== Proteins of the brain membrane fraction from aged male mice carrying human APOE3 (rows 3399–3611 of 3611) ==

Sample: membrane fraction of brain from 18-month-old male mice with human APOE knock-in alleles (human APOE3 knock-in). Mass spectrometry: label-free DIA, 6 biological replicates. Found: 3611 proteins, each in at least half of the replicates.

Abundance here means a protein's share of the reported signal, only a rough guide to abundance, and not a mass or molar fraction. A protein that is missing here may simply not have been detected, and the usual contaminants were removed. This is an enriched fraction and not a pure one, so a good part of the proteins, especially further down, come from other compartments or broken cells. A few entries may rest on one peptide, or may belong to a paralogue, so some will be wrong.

Tktl2 (Transketolase-like protein 2); 7.6 ppm, detected in 3 of 6
Gfra2 (GDNF family receptor alpha-2); 7.6 ppm, detected in 3 of 6, annotated in: cell membrane
Asic1 (Acid-sensing ion channel 1); 7.5 ppm, detected in 3 of 6, annotated in: cell membrane and postsynaptic cell membrane
Tmem9 (Proton-transporting V-type ATPase complex assembly regulator TMEM9); 7.5 ppm, detected in 3 of 6, annotated in: lysosome and late endosome membrane
Sf3a2 (Splicing factor 3A subunit 2); 7.5 ppm, detected in 3 of 6, annotated in: nucleus
Dpm3 (Dolichol-phosphate mannosyltransferase subunit 3); 7.5 ppm, detected in 3 of 6, annotated in: endoplasmic reticulum
Ppip5k2 (Inositol hexakisphosphate and diphosphoinositol-pentakisphosphate kinase 2); 7.5 ppm, detected in 3 of 6, annotated in: cytoplasm and cytosol
Arih1 (E3 ubiquitin-protein ligase ARIH1); 7.4 ppm, detected in 3 of 6, annotated in: cytoplasm and nucleus
Babam2 (BRISC and BRCA1-A complex member 2); 7.4 ppm, detected in 3 of 6, annotated in: cytoplasm and nucleus
Slc5a7 (High affinity choline transporter 1); 7.4 ppm, detected in 3 of 6, annotated in: presynaptic cell membrane and cell projection
Plxnc1 (Plexin-C1); 7.3 ppm, detected in 3 of 6, annotated in: membrane
Anxa2 (Annexin A2); 7.3 ppm, detected in 3 of 6, annotated in: secreted and extracellular space
Tigar (Fructose-2,6-bisphosphatase TIGAR); 7.3 ppm, detected in 3 of 6, annotated in: cytoplasm and nucleus
Pag1 (Phosphoprotein associated with glycosphingolipid-enriched microdomains 1); 7.3 ppm, detected in 5 of 6, annotated in: cell membrane
Sar1b (Small COPII coat GTPase SAR1B); 7.2 ppm, detected in 3 of 6, annotated in: endoplasmic reticulum and Golgi
Dolk (Dolichol kinase); 7.1 ppm, annotated in: endoplasmic reticulum
Atg2b (Autophagy-related protein 2 homolog B); 7.1 ppm, annotated in: preautophagosomal structure membrane and lipid droplet
Trappc14 (Trafficking protein particle complex subunit 14); 7.1 ppm, detected in 3 of 6, annotated in: cytoplasm and cytoskeleton
Grik3 (Glutamate receptor ionotropic, kainate 3); 7 ppm, detected in 3 of 6, annotated in: cell membrane and postsynaptic cell membrane
Fam136a (Protein FAM136A); 6.9 ppm, detected in 3 of 6
Timmdc1 (Complex I assembly factor TIMMDC1, mitochondrial); 6.9 ppm, annotated in: mitochondrion
Coil (Coilin); 6.9 ppm, detected in 3 of 6, annotated in: nucleus and cajal body
Ephb3 (Ephrin type-B receptor 3); 6.9 ppm, detected in 3 of 6, annotated in: cell membrane and cell projection
Emc10 (ER membrane protein complex subunit 10); 6.9 ppm, detected in 3 of 6, annotated in: secreted and endoplasmic reticulum
Mrpl23 (Large ribosomal subunit protein uL23m); 6.9 ppm, detected in 3 of 6, annotated in: mitochondrion
Mrpl44 (Large ribosomal subunit protein mL44); 6.9 ppm, detected in 3 of 6, annotated in: mitochondrion
Dgat1 (Diacylglycerol O-acyltransferase 1); 6.8 ppm, detected in 3 of 6, annotated in: endoplasmic reticulum
Galc (Galactocerebrosidase); 6.8 ppm, detected in 5 of 6, annotated in: lysosome
Tmem266 (Transmembrane protein 266); 6.8 ppm, annotated in: cell projection and dendrite
Shoc2 (Leucine-rich repeat protein SHOC-2); 6.7 ppm, annotated in: cytoplasm and nucleus
Timm10b (Mitochondrial import inner membrane translocase subunit Tim10 B); 6.7 ppm, detected in 3 of 6, annotated in: mitochondrion
Fam210b (Protein FAM210B, mitochondrial); 6.7 ppm, detected in 3 of 6, annotated in: mitochondrion
Cdk17 (Cyclin-dependent kinase 17); 6.7 ppm, detected in 3 of 6
Rnf31 (E3 ubiquitin-protein ligase RNF31); 6.6 ppm, annotated in: cytoplasm
Eri3 (ERI1 exoribonuclease 3); 6.5 ppm, detected in 3 of 6
Fam234a (Protein FAM234A); 6.5 ppm, detected in 3 of 6, annotated in: membrane
Cpsf2 (Cleavage and polyadenylation specificity factor subunit 2); 6.5 ppm, detected in 3 of 6, annotated in: nucleus
Xpnpep3 (Xaa-Pro aminopeptidase 3); 6.5 ppm, detected in 3 of 6, annotated in: mitochondrion and cytoplasm
Trnt1 (CCA tRNA nucleotidyltransferase 1, mitochondrial); 6.3 ppm, detected in 3 of 6, annotated in: mitochondrion and cytoplasm
Sash1 (SAM and SH3 domain-containing protein 1); 6.3 ppm, detected in 3 of 6, annotated in: cytoplasm
Sri (Sorcin); 6.3 ppm, detected in 3 of 6, annotated in: cytoplasm and sarcoplasmic reticulum membrane
Q9CYS6 (Uncharacterized protein C2orf72 homolog); 6.3 ppm, detected in 3 of 6
Psme2 (Proteasome activator complex subunit 2); 6.2 ppm, detected in 3 of 6
Lysmd1 (LysM and putative peptidoglycan-binding domain-containing protein 1); 6.2 ppm, detected in 3 of 6
Tmem177 (Transmembrane protein 177); 6.2 ppm, detected in 3 of 6, annotated in: mitochondrion
Edil3 (EGF-like repeat and discoidin I-like domain-containing protein 3); 6.2 ppm, detected in 3 of 6, annotated in: secreted
Fbxl17 (F-box/LRR-repeat protein 17); 6.1 ppm, detected in 3 of 6, annotated in: cytoplasm and nucleus
Nipa1 (Magnesium transporter NIPA1); 6.1 ppm, annotated in: cell membrane and early endosome
Gpr89 (Golgi pH regulator); 6 ppm, detected in 3 of 6, annotated in: Golgi
Lrrfip1 (Leucine-rich repeat flightless-interacting protein 1); 6 ppm, detected in 3 of 6, annotated in: nucleus and cytoplasm
Cldnd1 (Claudin domain-containing protein 1); 6 ppm, detected in 3 of 6, annotated in: cell junction and tight junction
Bbs1 (BBSome complex member BBS1); 6 ppm, annotated in: cell projection and cilium membrane
Psme1 (Proteasome activator complex subunit 1); 5.9 ppm
Stx2 (Syntaxin-2); 5.9 ppm, detected in 3 of 6, annotated in: membrane
Sae1 (SUMO-activating enzyme subunit 1); 5.8 ppm, detected in 3 of 6, annotated in: nucleus
Pde8b (High affinity cAMP-specific and IBMX-insensitive 3',5'-cyclic phosphodiesterase 8B); 5.8 ppm, detected in 3 of 6
Zc3h4 (Zinc finger CCCH domain-containing protein 4); 5.8 ppm, detected in 3 of 6, annotated in: chromosome
Gldc (Glycine dehydrogenase (decarboxylating), mitochondrial); 5.8 ppm, detected in 3 of 6, annotated in: mitochondrion
Efnb3 (Ephrin-B3); 5.8 ppm, detected in 3 of 6, annotated in: membrane
Sec61a2 (Protein transport protein Sec61 subunit alpha isoform 2); 5.8 ppm, annotated in: endoplasmic reticulum
Eefsec (Selenocysteine-specific elongation factor); 5.7 ppm, detected in 3 of 6, annotated in: cytoplasm and nucleus
Ppp2cb (Serine/threonine-protein phosphatase 2A catalytic subunit beta isoform); 5.7 ppm, detected in 4 of 6, annotated in: cytoplasm and nucleus
Fbxo6 (F-box only protein 6); 5.7 ppm, detected in 3 of 6, annotated in: cytoplasm
Jcad (Junctional cadherin 5-associated protein); 5.7 ppm, detected in 3 of 6, annotated in: cell junction and adherens junction
Polr2b (DNA-directed RNA polymerase II subunit RPB2); 5.6 ppm, detected in 3 of 6, annotated in: nucleus
Entpd3 (Ectonucleoside triphosphate diphosphohydrolase 3); 5.6 ppm, annotated in: cell membrane
Rilpl1 (RILP-like protein 1); 5.6 ppm, detected in 4 of 6, annotated in: cytoplasm and cytosol
Pqbp1 (Polyglutamine-binding protein 1); 5.6 ppm, detected in 3 of 6, annotated in: nucleus and cytoplasmic granule
Lgals1 (Galectin-1); 5.6 ppm, detected in 3 of 6, annotated in: secreted and extracellular space
Usp24 (Ubiquitin carboxyl-terminal hydrolase 24); 5.5 ppm
Mlst8 (Target of rapamycin complex subunit LST8); 5.5 ppm, detected in 3 of 6, annotated in: lysosome and cytoplasm
Sec13 (Protein SEC13 homolog); 5.5 ppm, detected in 3 of 6, annotated in: cytoplasmic vesicle and copii-coated vesicle membrane
Map4k3 (Mitogen-activated protein kinase kinase kinase kinase 3); 5.5 ppm, detected in 3 of 6
Commd5 (COMM domain-containing protein 5); 5.5 ppm, detected in 3 of 6, annotated in: nucleus and cytoplasm
Ergic3 (Endoplasmic reticulum-Golgi intermediate compartment protein 3); 5.4 ppm, annotated in: endoplasmic reticulum and Golgi
Nt5c2 (Cytosolic purine 5'-nucleotidase); 5.4 ppm, detected in 3 of 6, annotated in: cytoplasm and cytosol
Rbm5 (RNA-binding protein 5); 5.4 ppm, detected in 3 of 6, annotated in: nucleus
Zzef1 (Zinc finger ZZ-type and EF-hand domain-containing protein 1); 5.4 ppm, detected in 3 of 6
Nrbp1 (Nuclear receptor-binding protein); 5.4 ppm, detected in 3 of 6, annotated in: cytoplasm and cell cortex
Mrpl22 (Large ribosomal subunit protein uL22m); 5.4 ppm, detected in 3 of 6, annotated in: mitochondrion
Golga5 (Golgin subfamily A member 5); 5.4 ppm, detected in 3 of 6, annotated in: Golgi
Gprasp2 (G-protein coupled receptor-associated sorting protein 2); 5.3 ppm
Usp8 (Ubiquitin carboxyl-terminal hydrolase 8); 5.3 ppm, detected in 3 of 6, annotated in: cytoplasm and nucleus
Nup160 (Nuclear pore complex protein Nup160); 5.3 ppm, detected in 3 of 6, annotated in: nucleus and nuclear pore complex
Bcl7a (B-cell CLL/lymphoma 7 protein family member A); 5.2 ppm, detected in 5 of 6
Frs3 (Fibroblast growth factor receptor substrate 3); 5.2 ppm, detected in 4 of 6, annotated in: membrane
Znf638 (Zinc finger protein 638); 5.2 ppm, detected in 3 of 6, annotated in: nucleus
Slc9a7 (Sodium/hydrogen exchanger 7); 5.1 ppm, detected in 3 of 6, annotated in: Golgi and recycling endosome membrane
Cox7a1 (Cytochrome c oxidase subunit 7A1, mitochondrial); 5.1 ppm, detected in 3 of 6, annotated in: mitochondrion
Cyp2d26 (Cytochrome P450 2D26); 5.1 ppm, detected in 3 of 6, annotated in: endoplasmic reticulum and microsome membrane
Gnpat (Dihydroxyacetone phosphate acyltransferase); 5.1 ppm, detected in 3 of 6, annotated in: peroxisome
Lrfn5 (Leucine-rich repeat and fibronectin type-III domain-containing protein 5); 5 ppm, detected in 5 of 6, annotated in: membrane
Pbrm1 (Protein polybromo-1); 5 ppm, annotated in: nucleus
Atrx (Transcriptional regulator ATRX); 5 ppm, detected in 3 of 6, annotated in: nucleus and chromosome
Htatsf1 (17S U2 SnRNP complex component HTATSF1); 5 ppm, detected in 3 of 6, annotated in: nucleus and chromosome
Rassf7 (Ras association domain-containing protein 7); 4.9 ppm, detected in 3 of 6, annotated in: cytoplasm and cytoskeleton
Arsa (Arylsulfatase A); 4.9 ppm, annotated in: endoplasmic reticulum and lysosome
Ttr (Transthyretin); 4.9 ppm, detected in 5 of 6, annotated in: secreted
Bltp3b (Bridge-like lipid transfer protein family member 3B); 4.9 ppm, annotated in: cytoplasm and cytosol
Tmsb4x (Thymosin beta-4); 4.8 ppm, detected in 4 of 6, annotated in: cytoplasm and cytoskeleton
Rhbdd3 (Rhomboid domain-containing protein 3); 4.8 ppm, detected in 3 of 6, annotated in: membrane
Klc4 (Kinesin light chain 4); 4.8 ppm, detected in 3 of 6, annotated in: cytoplasm and cytoskeleton
Vps25 (Vacuolar protein-sorting-associated protein 25); 4.7 ppm, detected in 3 of 6, annotated in: cytoplasm and endosome membrane
Sqstm1 (Sequestosome-1); 4.7 ppm, detected in 3 of 6, annotated in: cytoplasmic vesicle and autophagosome
Inpp5f (Phosphatidylinositide phosphatase SAC2); 4.7 ppm, annotated in: membrane and clathrin-coated pit
Nop10 (H/ACA ribonucleoprotein complex subunit 3); 4.7 ppm, detected in 3 of 6, annotated in: nucleus and nucleolus
Yjefn3 (YjeF N-terminal domain-containing protein 3); 4.6 ppm, detected in 3 of 6
Tbk1 (Serine/threonine-protein kinase TBK1); 4.6 ppm, detected in 3 of 6, annotated in: cytoplasm
Stat3 (Signal transducer and activator of transcription 3); 4.4 ppm, annotated in: cytoplasm and nucleus
Etnppl (Ethanolamine-phosphate phospho-lyase); 4.4 ppm, detected in 3 of 6, annotated in: mitochondrion
Cbr2 (Carbonyl reductase [NADPH] 2); 4.4 ppm, annotated in: mitochondrion
Memo1 (Protein MEMO1); 4.3 ppm, detected in 3 of 6
Ddx42 (ATP-dependent RNA helicase DDX42); 4.2 ppm, detected in 3 of 6, annotated in: cytoplasm and nucleus
Ankh (Mineralization regulator ANKH); 4.2 ppm, detected in 3 of 6, annotated in: cell membrane
Nsmf (NMDA receptor synaptonuclear signaling and neuronal migration factor); 4.2 ppm, detected in 3 of 6, annotated in: nucleus and cytoplasm
Eny2 (Transcription and mRNA export factor ENY2); 4.2 ppm, detected in 3 of 6, annotated in: nucleus and nucleoplasm
Myl9 (Myosin regulatory light polypeptide 9); 4.2 ppm, detected in 3 of 6, annotated in: cytoplasm and cytoskeleton
C2cd2 (C2 domain-containing protein 2); 4.2 ppm, detected in 4 of 6, annotated in: membrane
Ints3 (Integrator complex subunit 3); 4.2 ppm, detected in 3 of 6, annotated in: nucleus and cytoplasm
Ninj1 (Ninjurin-1); 4.2 ppm, detected in 3 of 6, annotated in: cell membrane and synaptic cell membrane
Stmn3 (Stathmin-3); 4.2 ppm, detected in 3 of 6, annotated in: Golgi and cell projection
Spock2 (Testican-2); 4.2 ppm, detected in 3 of 6, annotated in: secreted and extracellular space
Clcn3 (H(+)/Cl(-) exchange transporter 3); 4.2 ppm, detected in 3 of 6, annotated in: cytoplasmic vesicle and secretory vesicle membrane
Dnajc16 (DnaJ homolog subfamily C member 16); 4.1 ppm, detected in 3 of 6, annotated in: endoplasmic reticulum
Syt11 (Synaptotagmin-11); 4.1 ppm, detected in 3 of 6, annotated in: cytoplasmic vesicle membrane and perikaryon
Lama4 (Laminin subunit alpha-4); 4.1 ppm, detected in 3 of 6, annotated in: secreted and extracellular space
Adar (Double-stranded RNA-specific adenosine deaminase); 4.1 ppm, detected in 3 of 6, annotated in: cytoplasm and nucleus
Mrpl28 (Large ribosomal subunit protein bL28m); 4 ppm, detected in 3 of 6, annotated in: mitochondrion
Wwc1 (Protein KIBRA); 4 ppm, detected in 5 of 6, annotated in: cytoplasm and perinuclear region
Wars2 (Tryptophan--tRNA ligase, mitochondrial); 4 ppm, detected in 3 of 6, annotated in: mitochondrion
Tmem259 (Membralin); 4 ppm, detected in 3 of 6, annotated in: endoplasmic reticulum
Tbr1 (T-box brain protein 1); 4 ppm, detected in 3 of 6, annotated in: nucleus
Paip1 (Polyadenylate-binding protein-interacting protein 1); 4 ppm, detected in 3 of 6, annotated in: cytoplasm
Coq7 (NADPH-dependent 3-demethoxyubiquinone 3-hydroxylase, mitochondrial); 3.9 ppm, detected in 3 of 6, annotated in: mitochondrion
Pex6 (Peroxisomal ATPase PEX6); 3.8 ppm, detected in 3 of 6, annotated in: cytoplasm and cytosol
Prpf6 (Pre-mRNA-processing factor 6); 3.8 ppm, detected in 3 of 6, annotated in: nucleus and nucleoplasm
Mrps25 (Small ribosomal subunit protein mS25); 3.8 ppm, detected in 3 of 6, annotated in: mitochondrion
Tmem106b (Transmembrane protein 106B); 3.7 ppm, detected in 3 of 6, annotated in: late endosome membrane and lysosome
Mtif2 (Translation initiation factor IF-2, mitochondrial); 3.7 ppm, detected in 3 of 6, annotated in: mitochondrion
Scg5 (Neuroendocrine protein 7B2); 3.6 ppm, detected in 3 of 6, annotated in: secreted
Ptgs1 (Prostaglandin G/H synthase 1); 3.6 ppm, annotated in: microsome membrane and endoplasmic reticulum
Phf5a (PHD finger-like domain-containing protein 5A); 3.6 ppm, detected in 3 of 6, annotated in: nucleus
Hecw1 (E3 ubiquitin-protein ligase HECW1); 3.5 ppm, detected in 3 of 6, annotated in: cytoplasm
Kcnip2 (A-type potassium channel modulatory protein KCNIP2); 3.5 ppm, detected in 3 of 6, annotated in: cell membrane
Slk (STE20-like serine/threonine-protein kinase); 3.5 ppm, detected in 3 of 6, annotated in: cytoplasm
Becn1 (Beclin-1); 3.4 ppm, detected in 3 of 6, annotated in: cytoplasm and Golgi
Acss2 (Acetyl-coenzyme A synthetase, cytoplasmic); 3.3 ppm, detected in 3 of 6, annotated in: cytoplasm and cytosol
Slc39a6 (Zinc transporter ZIP6); 3.3 ppm, detected in 3 of 6, annotated in: cell membrane and cell projection
Cacna1c (Voltage-dependent L-type calcium channel subunit alpha-1C); 3.3 ppm, detected in 3 of 6, annotated in: cell membrane and sarcolemma
Disp2 (Protein dispatched homolog 2); 3.3 ppm, detected in 3 of 6, annotated in: membrane
Mbnl1 (Muscleblind-like protein 1); 3.3 ppm, detected in 3 of 6, annotated in: nucleus and cytoplasm
Naa30 (N-alpha-acetyltransferase 30); 3.2 ppm, detected in 3 of 6, annotated in: cytoplasm and nucleus
Tbx20 (T-box transcription factor TBX20); 3.1 ppm, detected in 3 of 6, annotated in: nucleus
Nrp1 (Neuropilin-1); 3.1 ppm, detected in 3 of 6, annotated in: mitochondrion and cell membrane
Vps8 (Vacuolar protein sorting-associated protein 8 homolog); 3 ppm, detected in 3 of 6
Ppp1r3f (Protein phosphatase 1 regulatory subunit 3F); 3 ppm, detected in 3 of 6, annotated in: membrane
Ugt8 (2-hydroxyacylsphingosine 1-beta-galactosyltransferase); 3 ppm, detected in 3 of 6, annotated in: membrane and endoplasmic reticulum
Nhsl2 (NHS-like protein 2); 2.9 ppm, detected in 3 of 6
Ddx21 (Nucleolar RNA helicase 2); 2.9 ppm, detected in 3 of 6, annotated in: nucleus and nucleolus
Mllt11 (Protein AF1q); 2.9 ppm, detected in 3 of 6, annotated in: nucleus and cytoplasm
Ggps1 (Geranylgeranyl pyrophosphate synthase); 2.8 ppm, detected in 3 of 6, annotated in: cytoplasm and perinuclear region
Mvb12b (Multivesicular body subunit 12B); 2.6 ppm, detected in 3 of 6, annotated in: endosome and late endosome membrane
Washc1 (WASH complex subunit 1); 2.6 ppm, detected in 3 of 6, annotated in: early endosome membrane and recycling endosome membrane
Ptpn9 (Tyrosine-protein phosphatase non-receptor type 9); 2.6 ppm, detected in 3 of 6, annotated in: cytoplasm
Tspo (Translocator protein); 2.5 ppm, detected in 3 of 6, annotated in: mitochondrion and membrane
Smdt1 (Essential MCU regulator, mitochondrial); 2.5 ppm, detected in 3 of 6, annotated in: mitochondrion
Tlcd3b (Ceramide synthase); 2.5 ppm, detected in 3 of 6, annotated in: Golgi and endoplasmic reticulum
Micall1 (MICAL-like protein 1); 2.5 ppm, detected in 3 of 6, annotated in: recycling endosome membrane and late endosome membrane
Arfgef1 (Brefeldin A-inhibited guanine nucleotide-exchange protein 1); 2.4 ppm, detected in 3 of 6, annotated in: cytoplasm and perinuclear region
Vasp (Vasodilator-stimulated phosphoprotein); 2.4 ppm, detected in 3 of 6, annotated in: cytoplasm and cytoskeleton
Slc14a1 (Urea transporter 1); 2.4 ppm, detected in 3 of 6, annotated in: cell membrane and basolateral cell membrane
Bckdhb (2-oxoisovalerate dehydrogenase subunit beta, mitochondrial); 2.4 ppm, detected in 3 of 6, annotated in: mitochondrion
Bcap29 (B-cell receptor-associated protein 29); 2.3 ppm, detected in 4 of 6, annotated in: endoplasmic reticulum
Wdr81 (WD repeat-containing protein 81); 2.3 ppm, annotated in: early endosome membrane and late endosome membrane
Sts (Steryl-sulfatase); 2.2 ppm, detected in 3 of 6, annotated in: microsome membrane and endoplasmic reticulum
Fam174a (Membrane protein FAM174A); 2.2 ppm, detected in 3 of 6, annotated in: membrane
Arhgdib (Rho GDP-dissociation inhibitor 2); 2.2 ppm, detected in 3 of 6, annotated in: cytoplasm and cytosol
Spns1 (Protein spinster homolog 1); 2.1 ppm, detected in 3 of 6, annotated in: lysosome
Jam2 (Junctional adhesion molecule B); 2 ppm, detected in 3 of 6, annotated in: cell membrane and cell junction
Spry2 (Protein sprouty homolog 2); 2 ppm, detected in 3 of 6, annotated in: cytoplasm and cytoskeleton
Arpc1b (Actin-related protein 2/3 complex subunit 1B); 2 ppm, detected in 3 of 6, annotated in: cytoplasm and cytoskeleton
Slc48a1 (Heme transporter HRG1); 1.9 ppm, detected in 3 of 6, annotated in: endosome membrane and lysosome
Map2k2 (Dual specificity mitogen-activated protein kinase kinase 2); 1.8 ppm, detected in 3 of 6, annotated in: cytoplasm and membrane
Exoc3l4 (Exocyst complex component 3-like protein 4); 1.8 ppm, detected in 3 of 6
H3c1 (Histone H3.1); 1.8 ppm, detected in 3 of 6, annotated in: nucleus and chromosome
Mtus2 (Microtubule-associated tumor suppressor candidate 2 homolog); 1.8 ppm, detected in 3 of 6, annotated in: cytoplasm and cytoskeleton
Slc25a15 (Mitochondrial ornithine transporter 1); 1.8 ppm, detected in 3 of 6, annotated in: mitochondrion
Washc2 (WASH complex subunit 2); 1.8 ppm, detected in 3 of 6, annotated in: early endosome membrane and cell membrane
Gtf3c4 (General transcription factor 3C polypeptide 4); 1.7 ppm, detected in 3 of 6, annotated in: nucleus
Tbl1xr1 (F-box-like/WD repeat-containing protein TBL1XR1); 1.7 ppm, detected in 3 of 6, annotated in: nucleus
Jkamp (JNK1/MAPK8-associated membrane protein); 1.7 ppm, detected in 3 of 6, annotated in: endoplasmic reticulum
Higd2a (HIG1 domain family member 2A); 1.7 ppm, detected in 4 of 6, annotated in: mitochondrion
Ripor1 (Rho family-interacting cell polarization regulator 1); 1.6 ppm, detected in 3 of 6, annotated in: cytoplasm and Golgi
Myo9a (Unconventional myosin-IXa); 1.6 ppm, detected in 3 of 6, annotated in: membrane and cytoplasm
Lrfn4 (Leucine-rich repeat and fibronectin type-III domain-containing protein 4); 1.6 ppm, detected in 3 of 6, annotated in: membrane
Slc26a6 (Solute carrier family 26 member 6); 1.6 ppm, detected in 3 of 6, annotated in: cell membrane and apical cell membrane
Plaat3 (Phospholipase A and acyltransferase 3); 1.5 ppm, detected in 3 of 6, annotated in: cell membrane and cytoplasm
Ccs (Copper chaperone for superoxide dismutase); 1.5 ppm, detected in 3 of 6, annotated in: cytoplasm
Kif3c (Kinesin-like protein KIF3C); 1.5 ppm, detected in 3 of 6, annotated in: cytoplasm and cytoskeleton
Cnpy3 (Protein canopy homolog 3); 1.4 ppm, detected in 3 of 6, annotated in: endoplasmic reticulum
Vezt (Vezatin); 1.3 ppm, detected in 3 of 6, annotated in: cell membrane and cell projection
Sec14l1 (SEC14-like protein 1); 1.3 ppm, detected in 3 of 6, annotated in: cytoplasm and Golgi
Trpc3 (Short transient receptor potential channel 3); 1.3 ppm, detected in 3 of 6, annotated in: cell membrane
Sgce (Epsilon-sarcoglycan); 1.3 ppm, detected in 3 of 6, annotated in: cell membrane and sarcolemma
Zc3h18 (Zinc finger CCCH domain-containing protein 18); 1.2 ppm, detected in 3 of 6, annotated in: nucleus
Pbx1 (Pre-B-cell leukemia transcription factor 1); 1.2 ppm, detected in 4 of 6, annotated in: nucleus
Jak1 (Tyrosine-protein kinase JAK1); 1.2 ppm, detected in 3 of 6, annotated in: endomembrane system
Nelfa (Negative elongation factor A); 1.1 ppm, detected in 3 of 6, annotated in: nucleus
Nr3c1 (Glucocorticoid receptor); 0.99 ppm, detected in 3 of 6, annotated in: cytoplasm and nucleus
Sh3pxd2a (SH3 and PX domain-containing protein 2A); 0.84 ppm, detected in 3 of 6, annotated in: cytoplasm and cell projection
Rtp2 (Receptor-transporting protein 2); 0.83 ppm, detected in 3 of 6, annotated in: cell membrane
Eif2b1 (Translation initiation factor eIF2B subunit alpha); 0.56 ppm, detected in 3 of 6, annotated in: cytoplasm and cytosol
Pigo (GPI ethanolamine phosphate transferase 3, catalytic subunit); 0.41 ppm, detected in 3 of 6, annotated in: endoplasmic reticulum